== kgd4, 28S ribosomal protein S36, mitochondrial, Danio rerio [A8WHV7] ==

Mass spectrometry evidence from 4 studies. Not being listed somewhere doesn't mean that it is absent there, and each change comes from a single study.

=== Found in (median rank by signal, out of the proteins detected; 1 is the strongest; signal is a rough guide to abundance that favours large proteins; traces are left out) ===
heart atrium: rank 320 of 830 (1 study)
liver: rank 1600 of 5200 (1 study)
heart: rank 770 of 1200 (1 study)
sperm: rank 1700 of 4700 (1 study)